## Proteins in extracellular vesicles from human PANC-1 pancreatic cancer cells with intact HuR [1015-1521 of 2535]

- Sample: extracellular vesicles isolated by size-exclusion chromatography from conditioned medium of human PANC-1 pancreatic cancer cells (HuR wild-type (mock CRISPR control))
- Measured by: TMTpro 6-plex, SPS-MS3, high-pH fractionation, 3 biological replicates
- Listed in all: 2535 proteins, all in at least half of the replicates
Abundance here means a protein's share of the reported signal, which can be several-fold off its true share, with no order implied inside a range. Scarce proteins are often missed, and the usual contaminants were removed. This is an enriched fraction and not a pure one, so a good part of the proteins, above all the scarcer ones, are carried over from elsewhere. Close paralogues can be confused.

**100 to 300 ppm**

| Symbol | Annotated in |
| --- | --- |
| ABCF1 | cytoplasm and nucleus |
| ACVR1 | membrane |
| ADSS2 | cytoplasm and mitochondrion |
| AGR2 | secreted and endoplasmic reticulum |
| ALDH1A1 | cytoplasm and cytosol |
| ALDH1A3 | cytoplasm |
| ALPG | cell membrane |
| AOC3 | cell membrane |
| AP2S1 | cell membrane and membrane |
| ARHGEF2 | cytoplasm and cytoskeleton |
| ARL8B | late endosome membrane and lysosome |
| ARPC3 | cytoplasm and cytoskeleton |
| ATP11C | cell membrane and endoplasmic reticulum |
| ATP6V0A1 | cytoplasmic vesicle and clathrin-coated vesicle membrane |
| ATP6V1C1 | cytoplasmic vesicle and secretory vesicle |
| ATRN | cell membrane and secreted |
| BHMT | cytoplasm and cytosol |
| BLMH | cytoplasm and cytoplasmic granule |
| BTN2A1 | membrane |
| BUB3 | nucleus and chromosome |
| CAPG | nucleus and cytoplasm |
| CARS1 | cytoplasm |
| CBR1 | cytoplasm |
| CDH3 | cell membrane |
| CHID1 | secreted and lysosome |
| CHMP6 | endomembrane system and endosome membrane |
| CKAP4 | endoplasmic reticulum and cell membrane |
| CLASP1 | cytoplasm and cytoskeleton |
| CLDN5 | cell junction and tight junction |
| CLDND1 | cell junction and tight junction |
| CMTM6 | cell membrane and early endosome membrane |
| CNNM4 | cell membrane |
| COL12A1 | secreted and extracellular space |
| COL1A2 | secreted and extracellular space |
| COL9A1 | secreted and extracellular space |
| COLGALT1 | endoplasmic reticulum |
| CRYAB | cytoplasm and nucleus |
| CRYZ | cytoplasm |
| CSNK2B | nucleus |
| CSRP1 | nucleus |
| DCUN1D3 | cell membrane and cytoplasm |
| DDR1 | cell membrane and secreted |
| DDX21 | nucleus and nucleolus |
| DHFR | mitochondrion and cytoplasm |
| DOCK5 | cytoplasm and cell membrane |
| DRG1 | nucleus and cytoplasm |
| EIF3J | cytoplasm |
| EIF3M | cytoplasm |
| F2RL1 | cell membrane |
| FABP5 | cytoplasm and nucleus |
| FBXO17 |  |
| FLNC | cytoplasm and membrane |
| FRMD6 | cytoplasm and cell membrane |
| FRYL |  |
| GABARAP | cytoplasmic vesicle and autophagosome membrane |
| GALNT2 | Golgi and secreted |
| GLO1 |  |
| GLOD4 | mitochondrion |
| GOLGA7 | Golgi |
| GOT1 | cytoplasm |
| H2AX | nucleus and chromosome |
| H2BC11 | nucleus and chromosome |
| HLA-C | cell membrane and endoplasmic reticulum |
| HSPA9 | mitochondrion and nucleus |
| JAM3 | cell membrane and cell junction |
| KDM5B | nucleus |
| KIAA0319L | cytoplasmic granule membrane and Golgi |
| KIDINS220 | membrane and late endosome |
| KIRREL1 | cell membrane |
| LAMP1 | lysosome and endosome membrane |
| LLGL1 | early endosome membrane and Golgi |
| LRRC8C | cell membrane and endoplasmic reticulum |
| MAMDC2 | secreted and extracellular space |
| MAP4K4 | cytoplasm |
| MARK2 | cell membrane and cytoplasm |
| MCM3 | nucleus and chromosome |
| MCM7 | nucleus and chromosome |
| MXRA5 | secreted |
| NACA | cytoplasm and nucleus |
| NAP1L4 | nucleus and cytoplasm |
| NCEH1 | cell membrane and microsome |
| NECAP2 | cytoplasmic vesicle and clathrin-coated vesicle membrane |
| NECTIN2 | cell membrane |
| NEDD4L | cytoplasm and Golgi |
| NSDHL | endoplasmic reticulum and lipid droplet |
| NSUN2 | nucleus and nucleolus |
| NUMA1 | nucleus and nucleoplasm |
| NUMB | cell membrane and endosome membrane |
| PCMT1 | cytoplasm and cytosol |
| PDAP1 |  |
| PFKL | cytoplasm |
| PKHD1L1 | membrane and cell projection |
| PLAU | secreted |
| PLCD3 | membrane and cytoplasm |
| PLEKHG2 |  |
| PLSCR1 | cell membrane and nucleus |
| PMM2 | cytoplasm |
| PPP1R18 | cytoplasm and cytoskeleton |
| PPP1R9B | cytoplasm and cytoskeleton |
| PPP2CA | cytoplasm and nucleus |
| PRDX2 | cytoplasm |
| PRKAG1 |  |
| PRPF19 | nucleus and nucleoplasm |
| PSMA1 | cytoplasm and nucleus |
| PSMA3 | cytoplasm and nucleus |
| PSMB2 | cytoplasm and nucleus |
| RAB11B | recycling endosome membrane and cytoplasmic vesicle |
| RAB6A | Golgi and cytoplasmic vesicle |
| RBBP4 | nucleus and chromosome |
| RCN1 | endoplasmic reticulum |
| RER1 | Golgi |
| RNPEP | secreted |
| RPL23A | cytoplasm and nucleus |
| RPLP2 |  |
| RPS25 | cytoplasm |
| RRBP1 | endoplasmic reticulum |
| SARS1 | cytoplasm and nucleus |
| SCRN1 | cytoplasm |
| SEC22B | endoplasmic reticulum and Golgi |
| SEC23IP | cytoplasmic vesicle and copii-coated vesicle membrane |
| SEC24C | cytoplasmic vesicle and copii-coated vesicle membrane |
| SEMA3A | secreted |
| SEPTIN11 | cytoplasm and cytoskeleton |
| SFPQ | nucleus and cytoplasm |
| SH3BGRL3 | cytoplasm and cytosol |
| SKP1 |  |
| SLC16A2 | cell membrane and apical cell membrane |
| SLC43A2 | cell membrane and basolateral cell membrane |
| SLC6A8 | cell membrane and apical cell membrane |
| SLC7A11 | cell membrane and cell projection |
| SNX17 | cytoplasm and early endosome |
| SNX6 | early endosome and early endosome membrane |
| SPPL2A | late endosome membrane and lysosome |
| SRP54 | nucleus and cytoplasm |
| STK26 | cytoplasm and Golgi |
| STT3A | endoplasmic reticulum |
| STUB1 | cytoplasm and nucleus |
| STX7 | early endosome membrane |
| STXBP1 | cytoplasm and cytosol |
| SVIL | cell membrane and cytoplasm |
| TAOK1 | cytoplasm |
| TBCD | cell junction and tight junction |
| THBS3 |  |
| TK1 | cytoplasm |
| TLN2 | cytoplasm and cell junction |
| TM9SF2 | endosome membrane and Golgi |
| TMED10 | endoplasmic reticulum and Golgi |
| TNKS1BP1 | nucleus and cytoplasm |
| TOP1 | nucleus and nucleolus |
| TRIP12 | nucleus and nucleoplasm |
| TSPAN6 | membrane |
| TUBB4A | cytoplasm and cytoskeleton |
| UBL3 | cell membrane |
| UBTD1 |  |
| UMPS |  |
| USP9X | cytoplasm and cytosol |
| VDAC1 | mitochondrion and cell membrane |
| VPS26A | cytoplasm and endosome membrane |
| VPS28 | cell membrane and late endosome membrane |
| VPS37B | late endosome membrane |
| VPS4B | late endosome membrane |

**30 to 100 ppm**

| Gene | Annotated in |
| --- | --- |
| AASDHPPT | cytoplasm and cytosol |
| ABHD17B | cell membrane and recycling endosome membrane |
| ACACA | cytoplasm and cytosol |
| ACAT2 | cytoplasm and cytosol |
| ADAMTS15 | secreted and extracellular space |
| ADCY9 | cell membrane |
| ADSL |  |
| AFAP1L2 | cytoplasm |
| AIMP2 | cytoplasm and cytosol |
| AIP | cytoplasm |
| AKR1A1 | cytoplasm and cytosol |
| AKR1B1 | cytoplasm |
| AKR1C4 | cytoplasm and cytosol |
| ALCAM | cell membrane and cell projection |
| ALDH8A1 | cytoplasm |
| ANGPTL3 | secreted and cell projection |
| ANKRD36 |  |
| ANTXR1 | cell membrane and cell projection |
| AOC1 | secreted and extracellular space |
| AP1G1 | Golgi and cytoplasmic vesicle |
| AP1M1 | Golgi and cytoplasmic vesicle |
| AP3B1 | cytoplasmic vesicle and clathrin-coated vesicle membrane |
| AP3D1 | cytoplasm and Golgi |
| ARHGAP17 | membrane and cytoplasm |
| ARL13B | cell projection and cilium membrane |
| ASPH | endoplasmic reticulum and sarcoplasmic reticulum membrane |
| ATG3 | cytoplasm |
| ATP11A | cell membrane and early endosome |
| ATP2C1 | Golgi |
| ATP6AP1 | endoplasmic reticulum and cytoplasmic vesicle |
| ATP7A | Golgi and cell membrane |
| ATXN10 | cytoplasm and perinuclear region |
| AURKA | cytoplasm and cytoskeleton |
| B4GALT1 | Golgi and cell membrane |
| BAG3 | nucleus and cytoplasm |
| BCL2L12 |  |
| BMPR1A | cell membrane and cell surface |
| BMPR2 | cell membrane |
| BPGM |  |
| CALU | endoplasmic reticulum and Golgi |
| CAMK2D | cell membrane and sarcolemma |
| CAPN7 | nucleus |
| CAV2 | nucleus and cytoplasm |
| CBX3 | nucleus |
| CCN2 | secreted and extracellular space |
| CD99L2 | cell membrane and cell junction |
| CDC23 |  |
| CDK2 | cytoplasm and cytoskeleton |
| CERS2 | endoplasmic reticulum |
| CHMP2B | cytoplasm and cytosol |
| CHMP3 | cytoplasm and cytosol |
| CHMP4A | cytoplasmic vesicle membrane and late endosome membrane |
| CHP1 | nucleus and cytoplasm |
| CLDN1 | cell junction and tight junction |
| CLDN3 | cell junction and tight junction |
| CNNM3 | cell membrane |
| CNOT1 | cytoplasm and p-body |
| COL4A2 | secreted and extracellular space |
| COL5A2 | secreted and extracellular space |
| COL7A1 | secreted and extracellular space |
| COPS2 | cytoplasm and nucleus |
| COPS5 | cytoplasm and cytosol |
| CPM | cell membrane |
| CPN1 | secreted and extracellular space |
| CRKL |  |
| CSNK1G3 | cytoplasm |
| CTSK | lysosome and secreted |
| CUL3 | nucleus and Golgi |
| CYB5B | mitochondrion |
| CYB5R3 | endoplasmic reticulum and mitochondrion |
| DAG1 | secreted and extracellular space |
| DAPK3 | nucleus and pml body |
| DBI | endoplasmic reticulum and Golgi |
| DCTN2 | cytoplasm and cytoskeleton |
| DDX17 | nucleus and nucleolus |
| DDX46 | nucleus and cajal body |
| DDX5 | nucleus and nucleolus |
| DHX15 | nucleus and nucleolus |
| DKK1 | secreted |
| DNAJB6 | cytoplasm and perinuclear region |
| DOCK7 | cell projection and axon |
| DRG2 | nucleus and cytoplasm |
| DSG2 | cell membrane and cell junction |
| ECHDC1 | cytoplasm and cytosol |
| EEIG1 | nucleus and cytoplasm |
| EFTUD2 | nucleus |
| EIF2A |  |
| EIF2B1 | cytoplasm and cytosol |
| EIF3H | cytoplasm |
| EIF4E | cytoplasm and p-body |
| EIF6 | cytoplasm and nucleus |
| ELMO2 | cytoplasm and cytosol |
| ELOC | nucleus |
| EMILIN3 | secreted and extracellular space |
| EML4 | cytoplasm and cytoskeleton |
| ENAH | cytoplasm and cytoskeleton |
| EPB41L4B | cytoplasm and cell junction |
| EPHX1 | microsome membrane and endoplasmic reticulum |
| EPS15 | cytoplasm and cell membrane |
| ERLIN1 | endoplasmic reticulum |
| ERP44 | endoplasmic reticulum |
| EXT1 | Golgi and endoplasmic reticulum |
| F13A1 | cytoplasm and secreted |
| FBN1 | secreted and extracellular space |
| FBXW11 | cytoplasm and nucleus |
| FH | mitochondrion and cytoplasm |
| FLVCR1 | cell membrane and mitochondrion |
| FMNL1 | cytoplasm and cell membrane |
| FMNL3 | cytoplasm and cell membrane |
| FSTL1 | secreted |
| FSTL4 | secreted |
| FXR1 | cytoplasm and cytoplasmic ribonucleoprotein granule |
| GABARAPL2 | cytoplasmic vesicle and autophagosome |
| GCLM |  |
| GEMIN5 | nucleus and nucleoplasm |
| GET3 | cytoplasm and endoplasmic reticulum |
| GJA1 | cell membrane and cell junction |
| GJC1 | cell membrane and cell junction |
| GLA | lysosome |
| GNAQ | cell membrane and Golgi |
| GNG5 | cell membrane |
| GNL1 |  |
| GNPDA1 | cytoplasm |
| GOLPH3 | Golgi and mitochondrion |
| GPX3 | secreted |
| GPX4 | mitochondrion and cytoplasm |
| GRK5 | cytoplasm and nucleus |
| H1-5 | nucleus and chromosome |
| H2AC21 | nucleus and chromosome |
| HABP2 | secreted |
| HARS1 | cytoplasm |
| HEXB | lysosome and cytoplasmic vesicle |
| HGFAC | secreted |
| HNRNPA3 | nucleus |
| HNRNPDL | nucleus and cytoplasm |
| HNRNPF | nucleus and nucleoplasm |
| HNRNPR | nucleus and microsome |
| HSPBP1 |  |
| HSPD1 | mitochondrion |
| HSPE1 | mitochondrion |
| HTATSF1 | nucleus and chromosome |
| IFT27 | cell projection and cilium |
| IGF2BP1 | nucleus and cytoplasm |
| IGF2BP3 | nucleus and cytoplasm |
| IL13RA1 | membrane |
| ILF2 | nucleus and nucleolus |
| IMPA1 | cytoplasm |
| INF2 | cytoplasm and perinuclear region |
| ISG15 | cytoplasm and secreted |
| ITGB1BP1 | nucleus and cytoplasm |
| ITPA | cytoplasm |
| KCNMA1 | cell membrane |
| KIAA1549 | membrane and cell projection |
| KIF11 | cytoplasm and cytoskeleton |
| KIFBP | cytoplasm and cytoskeleton |
| LAMA3 | secreted and extracellular space |
| LAMP2 | lysosome and endosome membrane |
| LANCL1 | cytoplasm and cell membrane |
| LDLR | cell membrane and membrane |
| LRBA | cell membrane and endoplasmic reticulum |
| LRRC1 | cytoplasm and membrane |
| LTBP1 | secreted and extracellular space |
| LTBP2 | secreted and extracellular space |
| LYPLA1 | cytoplasm and cell membrane |
| MACROH2A1 | nucleus and chromosome |
| MAP1LC3B2 | cytoplasmic vesicle and autophagosome membrane |
| MAP2K2 | cytoplasm and membrane |
| MAPKAP1 | cell membrane and endoplasmic reticulum |
| MCM4 | nucleus and chromosome |
| MCM6 | nucleus and chromosome |
| MEAK7 | membrane and cytoplasm |
| MGRN1 | early endosome and cytoplasm |
| MINK1 | cytoplasm and postsynaptic density |
| MITD1 | late endosome membrane and midbody |
| MON2 | early endosome membrane |
| MPHOSPH10 | nucleus and nucleolus |
| MRE11 | nucleus and chromosome |
| MTAP | cytoplasm and nucleus |
| MVB12A | cytoplasm and nucleus |
| MYO5A |  |
| NAGK |  |
| NBEAL2 | endoplasmic reticulum |
| NCAPH | nucleus and cytoplasm |
| NDRG3 |  |
| NEDD4 | cytoplasm and nucleus |
| NHLRC2 | cytoplasm and cytosol |
| NMT1 | cytoplasm and cytosol |
| NOMO3 | endoplasmic reticulum |
| NPC1 | late endosome membrane and lysosome |
| NPLOC4 | cytoplasm and cytosol |
| NT5C2 | cytoplasm and cytosol |
| NTSR1 | cell membrane and membrane raft |
| NUDCD1 | cytoplasm and nucleus |
| NUP93 | nucleus and nuclear pore complex |
| OXSR1 | cytoplasm |
| PABPC4 | cytoplasm |
| PACS1 | Golgi |
| PADI2 | cytoplasm |
| PAFAH1B2 | cytoplasm |
| PAPSS2 |  |
| PDCD5 |  |
| PDE5A |  |
| PDLIM7 | cytoplasm and cytoskeleton |
| PFN2 | cytoplasm and cytoskeleton |
| PGK2 | cytoplasm |
| PHPT1 | cytoplasm |
| PI4K2A | Golgi and membrane raft |
| PI4KA | cytoplasm and cell membrane |
| PIP4K2A | cell membrane and nucleus |
| PITPNA | cytoplasm and nucleus |
| PLK1 | nucleus and chromosome |
| PLPP3 | cell membrane and basolateral cell membrane |
| PLSCR3 | mitochondrion and nucleus |
| PLXNA3 | cell membrane |
| POR | endoplasmic reticulum |
| PPFIA1 | cytoplasm and cell cortex |
| PPP1R12A | cytoplasm and cytoskeleton |
| PPT1 | lysosome and secreted |
| PRC1 | nucleus and cytoplasm |
| PRMT3 | cytoplasm and cytosol |
| PSEN1 | endoplasmic reticulum and Golgi |
| PSMA2 | cytoplasm and nucleus |
| PSMA7 | cytoplasm and nucleus |
| PSMB1 | cytoplasm and nucleus |
| PSMB3 | cytoplasm and nucleus |
| PSMB4 | cytoplasm and nucleus |
| PSMB5 | cytoplasm and nucleus |
| PSMD5 |  |
| PSMD7 |  |
| PSME2 |  |
| PTK2 | cell junction and focal adhesion |
| PTPN12 | cytoplasm and cell junction |
| PTPN14 | cytoplasm and cytoskeleton |
| PTPRS | cell membrane and cell projection |
| PVR | cell membrane and secreted |
| QNG1 |  |
| RAB12 | recycling endosome membrane and lysosome |
| RAB4A | membrane and cytoplasm |
| RABGAP1 | cytoplasm and cytosol |
| RAD23B | nucleus and cytoplasm |
| RAD50 | nucleus and chromosome |
| RALY | nucleus |
| RANBP1 |  |
| RAP1GDS1 | cytoplasm and cytosol |
| RASA1 | cytoplasm |
| RASA2 | cytoplasm and perinuclear region |
| REEP5 | endoplasmic reticulum and sarcoplasmic reticulum membrane |
| RHOF | cell membrane and cytoplasm |
| RIC8A | cytoplasm and cell cortex |
| RND3 | Golgi |
| RNF213 | cytoplasm and cytosol |
| ROCK1 | cytoplasm and cytoskeleton |
| ROCK2 | cytoplasm and cell membrane |
| RPL32 | cytoplasm |
| RPL34 | cytoplasm and cytosol |
| RPL36A | cytoplasm |
| RPS12 | cytoplasm and nucleus |
| RPS14 | cytoplasm and nucleus |
| RPS19 | cytoplasm and nucleus |
| RPS21 | cytoplasm and cytosol |
| RPS26 | cytoplasm and cytosol |
| RPS6KA1 | nucleus and cytoplasm |
| RTCB | nucleus and cytoplasm |
| RTN3 | endoplasmic reticulum and Golgi |
| S100A16 | nucleus and nucleolus |
| SACS | cytoplasm |
| SAMD4B | cytoplasm and nucleus |
| SCAMP1 | Golgi and recycling endosome membrane |
| SCARB2 | lysosome |
| SDCCAG8 | cytoplasm and cytoskeleton |
| SEC11A | endoplasmic reticulum |
| SEC63 | endoplasmic reticulum |
| SEMA3F | secreted |
| SEMA4B | membrane |
| SEPTIN6 | cytoplasm and cytoskeleton |
| SFN | cytoplasm and nucleus |
| SFRP1 | secreted |
| SH3GLB1 | cytoplasm and Golgi |
| SH3KBP1 | cytoplasm and cytoskeleton |
| SHC1 | cytoplasm and cell junction |
| SIRT2 | nucleus and cytoplasm |
| SLC1A4 | membrane and melanosome |
| SLC35F2 | membrane |
| SLC44A1 | cell membrane and mitochondrion |
| SLC52A2 | cell membrane |
| SLC6A6 | cell membrane |
| SLC9A1 | cell membrane and basolateral cell membrane |
| SMAD5 | cytoplasm and nucleus |
| SMC2 | nucleus and cytoplasm |
| SMC4 | nucleus and cytoplasm |
| SNX5 | endosome and early endosome |
| SPAG1 | cytoplasm and dynein axonemal particle |
| SPATS2L | cytoplasm and nucleus |
| SPOCK1 | secreted and extracellular space |
| SPRED2 | cell membrane and cytoplasmic vesicle |
| SRGAP1 |  |
| SRP72 | cytoplasm and endoplasmic reticulum |
| SRRT | nucleus and nucleoplasm |
| SRSF8 | nucleus |
| SSB | nucleus |
| SSRP1 | nucleus and nucleolus |
| STAM | cytoplasm and early endosome membrane |
| STAT5A | cytoplasm and nucleus |
| STT3B | endoplasmic reticulum |
| STX12 | endosome membrane and Golgi |
| STX2 | membrane |
| SUGT1 | cytoplasm and nucleus |
| SULT1C4 | cytoplasm and cytosol |
| SYPL1 | cytoplasmic vesicle membrane and melanosome |
| TES | cytoplasm and cell junction |
| TIPRL | cytoplasm |
| TM9SF3 | membrane |
| TMED2 | cytoplasmic vesicle membrane and cytoplasmic vesicle |
| TMEM51 | membrane |
| TMEM59 | late endosome membrane and lysosome |
| TPM1 | cytoplasm and cytoskeleton |
| TPM4 | cytoplasm and cytoskeleton |
| TRIO | cytoplasm and cell projection |
| TRIP13 |  |
| TSN | cytoplasm and nucleus |
| TSPAN13 | membrane |
| TSPAN5 | cell membrane |
| TTC1 |  |
| TTYH2 | cell membrane |
| TUBA1C | cytoplasm and cytoskeleton |
| TUBB4B | cytoplasm and cytoskeleton |
| TUBB6 | cytoplasm and cytoskeleton |
| U2AF2 | nucleus |
| UBASH3B | cytoplasm and nucleus |
| USP15 | cytoplasm and nucleus |
| USP5 | cytoplasm and stress granule |
| USP7 | nucleus and cytoplasm |
| VAMP5 | cell membrane and endomembrane system |
| VAMP8 | lysosome and early endosome membrane |
| VANGL1 | cell membrane |
| VAPA | endoplasmic reticulum and cell membrane |
| VPS18 | late endosome membrane and lysosome |
| VPS25 | cytoplasm and endosome membrane |
| VPS41 | endosome membrane and late endosome membrane |
| WASF2 | cytoplasm and cytoskeleton |
| WDR11 | cytoplasm and cytoskeleton |
| WDR48 | nucleus and cytoplasm |
| XPOT | nucleus and cytoplasm |
| YBX1 | cytoplasm and nucleus |
| ZC3H13 | nucleus and nucleoplasm |
| ZMPSTE24 | endoplasmic reticulum and nucleus |